CACNB2 – Voltage-dependent L-type calcium channel subunit beta-2 in Homo sapiens [Q08289]

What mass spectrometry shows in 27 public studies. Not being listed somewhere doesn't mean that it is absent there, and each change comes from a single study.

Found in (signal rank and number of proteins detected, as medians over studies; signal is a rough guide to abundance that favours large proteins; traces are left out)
left ventricle [rank 2400 of 6700 (2 studies, 840 to 4000)]
iPSC-derived retinal pigment epithelium [rank 3000 of 7600 (1 study)]
iPSC-derived cardioids [rank 2800 of 4600 (1 study)]
cardiac organoids [rank 3000 of 5100 (2 studies, 2200 to 3800)]
heart left ventricle [rank 3600 of 6800 (2 studies, 3000 to 4100)]
induced neurons [rank 3900 of 7600 (1 study)]
iPSC-derived cardiomyocytes [rank 3800 of 6500 (3 studies, 3100 to 7600)]
D283 Med cells [rank 4600 of 9600 (1 study)]
MOLT-4 cells [rank 3800 of 6100 (1 study)]
prefrontal cortex [rank 4500 of 8500 (1 study)]
MAST109 cells [rank 4700 of 8700 (1 study)]
right atrium [rank 3600 of 5200 (1 study)]
iPSC-derived neural cells [rank 5000 of 8300 (1 study)]
Mast97 cells [rank 5500 of 8700 (1 study)]
KCNR cells [rank 5500 of 8700 (1 study)]
SH-SY5Y cells [rank 6000 of 8700 (1 study)]

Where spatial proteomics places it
nucleus (UniProt gives cell membrane and sarcolemma) [HEK293 cells]

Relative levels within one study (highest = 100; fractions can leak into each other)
COG-LL-394h cells 100, NALL-1 cells 77, TMD5 cells 30, COG-LL-355h cells 19, down to ALL-SIL cells 4

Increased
human HEK293T cells | chronic heat stress 39 °C for 1 day vs 37 °C, Hsp90β knockout | 7.6x (n=3)
human iPSC-derived cells carrying doxycycline-inducible NGN2, cultured feeder-free | day 7 of neuronal induction vs undifferentiated iPSCs | 22x (n=3)
human iPSC-derived cells carrying doxycycline-inducible NGN2, cultured feeder-free | day 14 of neuronal induction vs undifferentiated iPSCs | 29x (n=3)
human iPSC-derived cardiomyocytes | day 60 vs day 5 of maturation, wild type | quantified only in WT day 60 flat (n=3)
human iPSC-derived cardiomyocytes | day 60 vs day 5 of maturation, cTnC D65A mutant | quantified only in D65A day 60 flat (n=3)
human ReNcell neural stem cells differentiated into neurons | day 18 vs day 0 of neuronal induction, 2D culture | 1.5x (n=2)
human SH-SY5Y neuroblastoma cells | retinoic acid in 10% FBS for 6 days vs undifferentiated | 2.6x (n=3)
human SH-SY5Y neuroblastoma cells | retinoic acid then retinoic acid plus TPA in 10% FBS for 6 days vs undifferentiated | 2.4x (n=3)
human SH-SY5Y neuroblastoma cells | retinoic acid in 3% FBS for 6 days vs undifferentiated | 2.8x (n=3)
human SH-SY5Y neuroblastoma cells | retinoic acid then retinoic acid plus TPA in 3% FBS for 6 days vs undifferentiated | 2.6x (n=3)

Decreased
human ReNcell neural stem cells differentiated into neurons | day 3 vs day 0 of neuronal induction, 3D culture | 1.4x (n=2)
human ReNcell neural stem cells differentiated into neurons | day 18 vs day 0 of neuronal induction, 3D culture | 1.4x (n=2)
human induced pluripotent stem cell-derived retinal pigment epithelium monolayers | 48 h after enzymatic dissociation vs undissociated monolayer | 1.4x (n=3)

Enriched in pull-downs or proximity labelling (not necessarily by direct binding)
streptavidin pull-downs from human Flp-In T-REx HEK293 cells expressing BirA* fusion proteins, treated with tetracycline and biotin | EPHB6-BirA*-FLAG pull-down vs YFP-BirA*-FLAG control | quantified only in EPHB6 bait (n=3)
streptavidin pull-downs from human HEK293 T-REx cells expressing BirA*-FLAG fusions, induced with tetracycline and treated with biotin | EPHA2-BirA*-FLAG BioID vs YFP-BirA*-FLAG control | quantified only in EPHA2 BioID (n=3)